vps8 – Vacuolar protein sorting-associated protein 8 homolog, Danio rerio [F1QQ05]

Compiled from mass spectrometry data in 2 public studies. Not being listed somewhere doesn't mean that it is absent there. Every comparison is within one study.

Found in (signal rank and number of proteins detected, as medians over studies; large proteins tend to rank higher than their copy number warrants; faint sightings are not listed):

- sperm: no. 2600 of 4700 (1 study)
- PAC2 cells: no. 3900 of 6400 (1 study)

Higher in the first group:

- day 28 (late stationary phase) vs day 4 (early exponential phase) [zebrafish PAC2 embryonic cell line cultured cells]: 1.8× (n=3)
- day 18 (early stationary phase) vs day 7 (mid-exponential phase) [zebrafish PAC2 embryonic cell line cultured cells]: 1.7× (n=3)